# ZNF414, Zinc finger protein 414, Homo sapiens [Q96IQ9]

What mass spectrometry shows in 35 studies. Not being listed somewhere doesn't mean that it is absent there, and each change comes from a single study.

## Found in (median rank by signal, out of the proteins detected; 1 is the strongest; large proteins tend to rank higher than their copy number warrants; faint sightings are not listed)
renal proximal tubular epithelial cells (Homo sapiens with BK polyomavirus)	rank 3400 of 6400 (1 study)
renal proximal tubular epithelial cells	rank 3500 of 6400 (1 study)
LM2 cells	rank 3800 of 7400 (1 study)
NCI-H660 cells	rank 4400 of 9500 (1 study)
cerebral organoids	rank 3700 of 6100 (1 study)
blastocyst	rank 3600 of 5800 (1 study)
cancer cell lines	rank 4100 of 7300 (1 study)
PEO1 cells	rank 3900 of 6300 (1 study)
Ramos cells	rank 4100 of 6800 (1 study)
Merkel cell carcinoma xenograft tumor (Homo sapiens with Mus musculus)	rank 5300 of 11000 (1 study)
OV81.2 cells	rank 4400 of 7200 (1 study)
germinal vesicle oocytes	rank 4100 of 6000 (1 study)
HaCaT cells (Homo sapiens with Human alphaherpesvirus 1)	rank 4000 of 5800 (1 study)
telencephalic organoids	rank 4100 of 5900 (1 study)
HAP1 cells	rank 4200 of 6300 (1 study)
NCI-H929 cells	rank 5000 of 8500 (1 study)
OVCAR-3 cells	rank 4700 of 7300 (1 study)
iPSC-derived neuronal cells	rank 5000 of 7600 (1 study)
mesenchymal stem cells	rank 5100 of 7500 (1 study)
leukemic stem/progenitor cells	rank 5200 of 7800 (1 study)
HEK293T cells	rank 5900 of 9100 (2 studies, 5300 to 6600)
mobilized peripheral blood CD34+ cells	rank 5700 of 8300 (1 study)
JJN-3 cells	rank 5700 of 8400 (1 study)
A549 cells	rank 6000 of 8700 (2 studies, 5500 to 6500)
PC-3 cells	rank 6200 of 9000 (1 study)
D283 Med cells	rank 6600 of 9600 (1 study)

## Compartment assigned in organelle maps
nucleus	NCI-H1568 cells, NCI-H1975 cells, NCI-H2009 cells, NCI-H727 cells, HEK293 cells
nucleosol	HCC827 cells, MCF7 cells, NCI-H322 cells

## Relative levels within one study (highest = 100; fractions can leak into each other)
haematopoietic and lymphoid cancer cell lines 100, prostate cancer cell lines 90, bone cancer cell lines 64, biliary tract cancer cell lines 64, down to thyroid cancer cells 32
HCC70 cells 100, HCC1187 cells 100, HCC1569 cells 83, HCC1937 cells 73, down to HCC1954 cells 57
MDA-MB-157 cells 100, HCC1419 cells 96, CAL-51 cells 92, SUM149PT cells 81, down to HCC38 cells 51

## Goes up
day 4 vs day 0 of neuronal differentiation, in H9 human embryonic stem cells differentiating into induced neurons by NGN2 induction: 1.4× (n=2)
iPSC 201B7 vs parental dermal fibroblasts, in human induced pluripotent stem cells 201B7 vs human dermal fibroblasts HDF1388 in culture: 2.3× (n=3)
day 4 of differentiation vs day 0 iPSCs, in human Ff-I01 iPSCs differentiated into hepatocyte-like cells in 2D culture: 2.1× (n=2)
day 59 duct-like organoids vs day 13 pancreatic progenitors, in pancreatic cells differentiated in vitro from human embryonic stem cell line HUES8: 1.5× (n=3)

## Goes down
EBV infection (2 days) vs uninfected, in primary B cells isolated from human peripheral blood and cultured: 1.9× (n=3)
EBV infection (4 days) vs uninfected, in primary B cells isolated from human peripheral blood and cultured: 3× (n=3)
EBV infection (7 days) vs uninfected, in primary B cells isolated from human peripheral blood and cultured: 2.9× (n=3)
EBV infection (14 days) vs uninfected, in primary B cells isolated from human peripheral blood and cultured: 2.8× (n=3)
EBV infection (28 days) vs uninfected, in primary B cells isolated from human peripheral blood and cultured: 2.6× (n=3)
day 10 vs day 0 of neuronal differentiation, in H9 human embryonic stem cells differentiating into induced neurons by NGN2 induction: 1.4× (n=2)
palbociclib (7 days) vs DMSO, in serum-containing medium, in human MDA-MB-231 breast cancer cells: 1.3× (n=2)
10 µM TBBPA vs DMSO (8 days), in in vitro differentiated human SGBS adipocytes: quantified only in DMSO 8 days (n=4)

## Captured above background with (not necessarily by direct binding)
TwinStrep-AMPK alpha1 pull-down vs vector control pull-down, in Strep affinity pull-downs from human HEK293T cells: 6.4× (n=3)

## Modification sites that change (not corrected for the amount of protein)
S296 phosphorylation (Q96IQ9): DYRK1A(WT)-SFB overexpression vs parental, in human RPE-1 retinal pigment epithelial cells: 1.8× lower (n=4)
S296 phosphorylation (Q96IQ9): kinase-dead DYRK1A(K188R)-SFB vs wild-type DYRK1A-SFB overexpression, in human RPE-1 retinal pigment epithelial cells: 1.7× higher (n=4)